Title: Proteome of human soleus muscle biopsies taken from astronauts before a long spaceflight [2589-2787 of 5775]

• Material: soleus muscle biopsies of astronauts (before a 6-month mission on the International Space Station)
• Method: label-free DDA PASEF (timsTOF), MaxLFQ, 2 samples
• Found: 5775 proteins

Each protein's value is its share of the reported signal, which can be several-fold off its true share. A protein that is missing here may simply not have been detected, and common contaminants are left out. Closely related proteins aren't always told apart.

2589. Phosphoacetylglucosamine mutase (PGM3)	25 ppm
2590. DDRGK domain-containing protein 1 (DDRGK1)	25 ppm
2591. Palmitoyl-protein thioesterase ABHD10, mitochondrial (ABHD10)	25 ppm
2592. Lamina-associated polypeptide 2, isoform alpha (TMPO)	24 ppm
2593. Steroid receptor RNA activator 1 (SRA1)	24 ppm
2594. DNA (cytosine-5)-methyltransferase 1 (DNMT1)	24 ppm
2595. tRNA-specific adenosine deaminase 2 (ADAT2)	24 ppm, detected in 1 of 2
2596. Aminoacyl tRNA synthase complex-interacting multifunctional protein 1 (AIMP1)	24 ppm
2597. Dynamin-binding protein (DNMBP)	24 ppm
2598. Proteasome inhibitor PI31 subunit (PSMF1)	24 ppm
2599. Reticulocalbin-1 (RCN1)	24 ppm
2600. F-actin-uncapping protein LRRC16A (CARMIL1)	24 ppm
2601. dCTP pyrophosphatase 1 (DCTPP1)	24 ppm
2602. Protein NDRG1 (NDRG1)	24 ppm
2603. Partitioning defective 3 homolog (PARD3)	24 ppm, detected in 1 of 2
2604. Low molecular weight phosphotyrosine protein phosphatase (ACP1)	24 ppm
2605. Inorganic pyrophosphatase (PPA1)	24 ppm
2606. 26S proteasome non-ATPase regulatory subunit 14 (PSMD14)	24 ppm
2607. Large ribosomal subunit protein eL8 (RPL7A)	24 ppm
2608. Selenoprotein F (SELENOF)	24 ppm
2609. SH3 domain-containing kinase-binding protein 1 (SH3KBP1)	24 ppm
2610. Mixed lineage kinase domain-like protein (MLKL)	24 ppm
2611. MORC family CW-type zinc finger protein 3 (MORC3)	24 ppm, detected in 1 of 2
2612. Acyl-protein thioesterase 1 (LYPLA1)	24 ppm
2613. PH and SEC7 domain-containing protein 3 (PSD3)	24 ppm
2614. Developmentally-regulated GTP-binding protein 2 (DRG2)	24 ppm
2615. Ras-related protein Rab-34 (RAB34)	24 ppm
2616. Targeting protein for Xklp2 (TPX2)	24 ppm
2617. Threonine synthase-like 1 (THNSL1)	24 ppm
2618. Serine/threonine-protein kinase Nek7 (NEK7)	24 ppm
2619. Vesicle-associated membrane protein 4 (VAMP4)	24 ppm
2620. 26S proteasome regulatory subunit 4 (PSMC1)	24 ppm
2621. DNA ligase 1 (LIG1)	24 ppm
2622. Apolipoprotein L3 (APOL3)	24 ppm, detected in 1 of 2
2623. Syntaxin-16 (STX16)	24 ppm, detected in 1 of 2
2624. Frataxin, mitochondrial (FXN)	24 ppm
2625. RNA cytidine acetyltransferase (NAT10)	24 ppm
2626. Interleukin-1 receptor-associated kinase 3 (IRAK3)	24 ppm
2627. SUZ RNA-binding domain-containing (SZRD1)	24 ppm
2628. Growth arrest-specific protein 6 (GAS6)	24 ppm
2629. COP9 signalosome complex subunit 6 (COPS6)	24 ppm
2630. Exostosin-2 (EXT2)	24 ppm, detected in 1 of 2
2631. Guanine nucleotide-binding protein subunit alpha-11 (GNA11)	24 ppm
2632. rRNA methyltransferase 3, mitochondrial (MRM3)	24 ppm, detected in 1 of 2
2633. Craniofacial development protein 1 (CFDP1)	24 ppm, detected in 1 of 2
2634. Dynactin subunit 4 (DCTN4)	24 ppm
2635. E3 ubiquitin-protein ligase RLIM (RLIM)	24 ppm, detected in 1 of 2
2636. Vacuolar protein sorting-associated protein VTA1 homolog (VTA1)	24 ppm
2637. Eukaryotic translation initiation factor 3 subunit K (EIF3K)	24 ppm
2638. Transformation/transcription domain-associated protein (TRRAP)	24 ppm, detected in 1 of 2
2639. Endothelial differentiation-related factor 1 (EDF1)	24 ppm
2640. Vacuolar fusion protein CCZ1 homolog B (CCZ1B/CCZ1)	24 ppm
2641. NAD(P)H-hydrate epimerase (NAXE)	24 ppm
2642. Tetratricopeptide repeat protein 39B (TTC39B)	24 ppm, detected in 1 of 2
2643. Ribonuclease P protein subunit p40 (RPP40)	24 ppm
2644. Voltage-gated monoatomic cation channel TMEM109 (TMEM109)	24 ppm, detected in 1 of 2
2645. Phosphatase and actin regulator 4 (PHACTR4)	24 ppm
2646. Ragulator complex protein LAMTOR5 (LAMTOR5)	24 ppm
2647. Stearoyl-CoA desaturase (SCD)	23 ppm, detected in 1 of 2
2648. Trans-Golgi network integral membrane protein 2 (TGOLN2)	23 ppm
2649. Rho GTPase-activating protein 22 (ARHGAP22)	23 ppm
2650. Nuclear transport factor 2 (NUTF2)	23 ppm, detected in 1 of 2
2651. Muscleblind-like protein 1 (MBNL1)	23 ppm
2652. Atlastin-2 (ATL2)	23 ppm
2653. REST corepressor 3 (RCOR3)	23 ppm
2654. Glypican-6 (GPC6)	23 ppm
2655. Arf-GAP with SH3 domain, ANK repeat and PH domain-containing protein 1 (ASAP1)	23 ppm
2656. Sorting nexin-14 (SNX14)	23 ppm, detected in 1 of 2
2657. Retinol dehydrogenase 5 (RDH5)	23 ppm, detected in 1 of 2
2658. Arylsulfatase B (ARSB)	23 ppm, detected in 1 of 2
2659. Small ribosomal subunit protein mS39 (PTCD3)	23 ppm
2660. Drebrin-like protein (DBNL)	23 ppm
2661. Cytochrome c oxidase subunit 6C (COX6C)	23 ppm
2662. Adenylyltransferase and sulfurtransferase MOCS3 (MOCS3)	23 ppm
2663. C4b-binding protein alpha chain (C4BPA)	23 ppm
2664. Small ribosomal subunit protein mS27 (MRPS27)	23 ppm
2665. BCL2/adenovirus E1B 19 kDa protein-interacting protein 3 (BNIP3)	23 ppm
2666. SH3 domain-containing protein 19 (SH3D19)	23 ppm
2667. Vacuolar protein sorting-associated protein 29 (VPS29)	23 ppm
2668. Probable tRNA(His) guanylyltransferase (THG1L)	23 ppm, detected in 1 of 2
2669. Mediator of RNA polymerase II transcription subunit 15 (MED15)	23 ppm
2670. FAS-associated factor 2 (FAF2)	23 ppm
2671. Nitric oxide-associated protein 1 (NOA1)	23 ppm, detected in 1 of 2
2672. Prolyl 4-hydroxylase subunit alpha-1 (P4HA1)	23 ppm
2673. DnaJ homolog subfamily B member 1 (DNAJB1)	23 ppm, detected in 1 of 2
2674. SRSF protein kinase 3 (SRPK3)	23 ppm, detected in 1 of 2
2675. Cytospin-A (SPECC1L)	23 ppm
2676. Clathrin light chain B (CLTB)	23 ppm
2677. Serine/threonine-protein phosphatase 2A 56 kDa regulatory subunit delta isoform (PPP2R5D)	23 ppm
2678. RNA cytosine C(5)-methyltransferase NSUN2 (NSUN2)	23 ppm
2679. Serine/arginine-rich splicing factor 3 (SRSF3)	23 ppm
2680. Ectonucleotide pyrophosphatase/phosphodiesterase family member 1 (ENPP1)	23 ppm
2681. Synergin gamma (SYNRG)	23 ppm
2682. Retinitis pigmentosa 9 protein (RP9)	23 ppm
2683. Tyrosine-protein phosphatase non-receptor type 1 (PTPN1)	23 ppm
2684. Replication factor C subunit 4 (RFC4)	23 ppm
2685. Golgin subfamily A member 5 (GOLGA5)	23 ppm
2686. Enoyl-CoA hydratase domain-containing protein 2, mitochondrial (ECHDC2)	23 ppm
2687. Kinesin-like protein KIF3B (KIF3B)	23 ppm
2688. Signal recognition particle receptor subunit beta (SRPRB)	23 ppm
2689. Nucleolar protein 11 (NOL11)	23 ppm
2690. Mannosyl-oligosaccharide 1,2-alpha-mannosidase IA (MAN1A1)	23 ppm
2691. Coiled-coil domain-containing protein 9 (CCDC9)	23 ppm, detected in 1 of 2
2692. Surfeit locus protein 1 (SURF1)	23 ppm
2693. Protein SON (SON)	23 ppm
2694. Isochorismatase domain-containing protein 2 (ISOC2)	23 ppm
2695. Protein FAM114A2 (FAM114A2)	23 ppm
2696. Cholesterol transporter ABCA5 (ABCA5)	23 ppm
2697. Probable RNA-binding protein 19 (RBM19)	23 ppm
2698. Protein YIF1A (YIF1A)	23 ppm
2699. Splicing factor 3B subunit 1 (SF3B1)	23 ppm
2700. SAFB-like transcription modulator (SLTM)	23 ppm
2701. V-type proton ATPase 116 kDa subunit a 1 (ATP6V0A1)	23 ppm
2702. Serine hydrolase RBBP9 (RBBP9)	23 ppm
2703. Mast cell carboxypeptidase A (CPA3)	23 ppm
2704. Protein NDRG3 (NDRG3)	23 ppm
2705. Gamma-tubulin complex component 3 (TUBGCP3)	23 ppm
2706. Nuclear receptor coactivator 4 (NCOA4)	23 ppm
2707. Mitochondrial assembly of ribosomal large subunit protein 1 (MALSU1)	23 ppm
2708. TSC22 domain family protein 4 (TSC22D4)	23 ppm
2709. CUB domain-containing protein 1 (CDCP1)	23 ppm, detected in 1 of 2
2710. Serine/arginine repetitive matrix protein 1 (SRRM1)	23 ppm
2711. Transforming acidic coiled-coil-containing protein 3 (TACC3)	23 ppm
2712. Lupus La protein (SSB)	23 ppm
2713. Hexokinase-2 (HK2)	23 ppm
2714. Protocadherin-1 (PCDH1)	23 ppm
2715. Serine--tRNA ligase, mitochondrial (SARS2)	23 ppm
2716. Fizzy-related protein homolog (FZR1)	23 ppm, detected in 1 of 2
2717. ADP-ribosylation factor 1 (ARF1/ARF3)	23 ppm
2718. Splicing factor 3B subunit 2 (SF3B2)	23 ppm
2719. DnaJ homolog subfamily B member 4 (DNAJB4)	23 ppm
2720. Coatomer subunit beta (COPB1)	22 ppm
2721. Coiled-coil-helix-coiled-coil-helix domain-containing protein 2 (CHCHD2/CHCHD2P9)	22 ppm
2722. RNA-binding protein 4 (RBM4)	22 ppm
2723. Thioredoxin, mitochondrial (TXN2)	22 ppm
2724. Alpha-synuclein (SNCA)	22 ppm
2725. Transmembrane 9 superfamily member 3 (TM9SF3)	22 ppm
2726. YTH domain-containing protein 1 (YTHDC1)	22 ppm, detected in 1 of 2
2727. Roundabout homolog 1 (ROBO1)	22 ppm
2728. Cullin-1 (CUL1)	22 ppm
2729. Cilia- and flagella-associated protein 410 (CFAP410)	22 ppm
2730. Cerebellar degeneration-related protein 2 (CDR2)	22 ppm, detected in 1 of 2
2731. Cytosolic phospholipase A2 gamma (PLA2G4C)	22 ppm, detected in 1 of 2
2732. Ubiquitin carboxyl-terminal hydrolase 32 (USP32)	22 ppm
2733. Heparan-alpha-glucosaminide N-acetyltransferase (HGSNAT)	22 ppm
2734. SWI/SNF-related matrix-associated actin-dependent regulator of chromatin subfamily E member 1 (SMARCE1)	22 ppm
2735. 26S proteasome non-ATPase regulatory subunit 12 (PSMD12)	22 ppm
2736. Aspartyl/asparaginyl beta-hydroxylase (ASPH)	22 ppm
2737. Histone PARylation factor 1 (HPF1)	22 ppm
2738. Pleckstrin homology domain-containing family G member 2 (PLEKHG2)	22 ppm, detected in 1 of 2
2739. Phosphatidylinositol 3-kinase catalytic subunit type 3 (PIK3C3)	22 ppm
2740. Ribonuclease 4 (RNASE4)	22 ppm
2741. ADP/ATP translocase 3 (SLC25A6)	22 ppm
2742. Eukaryotic translation initiation factor 3 subunit C (EIF3C/EIF3CL)	22 ppm
2743. Distal membrane-arm assembly complex protein 1 (DMAC1)	22 ppm
2744. Eukaryotic translation initiation factor 3 subunit M (EIF3M)	22 ppm
2745. Integrator complex subunit 1 (INTS1)	22 ppm
2746. E3 ubiquitin-protein ligase CBL-B (CBLB)	22 ppm
2747. Transcription factor COE1 (EBF1)	22 ppm, detected in 1 of 2
2748. Major prion protein (PRNP)	22 ppm, detected in 1 of 2
2749. Protein phosphatase 1 regulatory subunit 27 (PPP1R27)	22 ppm, detected in 1 of 2
2750. Protein virilizer homolog (VIRMA)	22 ppm
2751. Trafficking protein particle complex subunit 13 (TRAPPC13)	22 ppm
2752. Malectin (MLEC)	22 ppm
2753. ADP-ribosylation factor-like protein 8B (ARL8B)	22 ppm
2754. Unconventional myosin-XVIIIb (MYO18B)	22 ppm
2755. DNA mismatch repair protein Msh2 (MSH2)	22 ppm
2756. Mitogen-activated protein kinase 7 (MAPK7)	22 ppm
2757. Unconventional myosin-Ic (MYO1C)	22 ppm
2758. Cold shock domain-containing protein E1 (CSDE1)	22 ppm
2759. Glycosylated lysosomal membrane protein (GLMP)	22 ppm, detected in 1 of 2
2760. Serine--tRNA ligase, cytoplasmic (SARS1)	22 ppm
2761. Isopentenyl-diphosphate Delta-isomerase 1 (IDI1)	22 ppm
2762. Xyloside xylosyltransferase 1 (XXYLT1)	22 ppm
2763. RNA-binding protein 42 (RBM42)	22 ppm, detected in 1 of 2
2764. Vacuolar protein sorting-associated protein 53 homolog (VPS53)	22 ppm
2765. Large ribosomal subunit protein eL38 (RPL38)	22 ppm, detected in 1 of 2
2766. Plasma membrane calcium-transporting ATPase 1 (ATP2B1)	22 ppm
2767. rRNA-processing protein UTP23 homolog (UTP23)	22 ppm, detected in 1 of 2
2768. Protein enabled homolog (ENAH)	22 ppm
2769. Heterogeneous nuclear ribonucleoprotein L (HNRNPL)	22 ppm
2770. Queuosine 5'-phosphate N-glycosylase/hydrolase (QNG1)	22 ppm
2771. Opioid growth factor receptor-like protein 1 (OGFRL1)	22 ppm
2772. Cytochrome c oxidase assembly factor 4 homolog, mitochondrial (COA4)	22 ppm
2773. Talin-2 (TLN2)	22 ppm
2774. Golgi membrane protein 1 (GOLM1)	22 ppm
2775. Sestrin-1 (SESN1)	22 ppm
2776. Ubiquitin-associated protein 2-like (UBAP2L)	22 ppm
2777. 5'-3' exoribonuclease 2 (XRN2)	22 ppm, detected in 1 of 2
2778. Acidic leucine-rich nuclear phosphoprotein 32 family member E (ANP32E)	22 ppm
2779. Protein phosphatase methylesterase 1 (PPME1)	22 ppm
2780. Steryl-sulfatase (STS)	22 ppm
2781. Golgi SNAP receptor complex member 1 (GOSR1)	22 ppm, detected in 1 of 2
2782. Large ribosomal subunit protein mL46 (MRPL46)	22 ppm
2783. E3 ubiquitin-protein ligase CHIP (STUB1)	21 ppm
2784. Secernin-2 (SCRN2)	21 ppm
2785. Peptidyl-prolyl cis-trans isomerase FKBP7 (FKBP7)	21 ppm
2786. Inosine-5'-monophosphate dehydrogenase 1 (IMPDH1)	21 ppm
2787. Target of Nesh-SH3 (ABI3BP)	21 ppm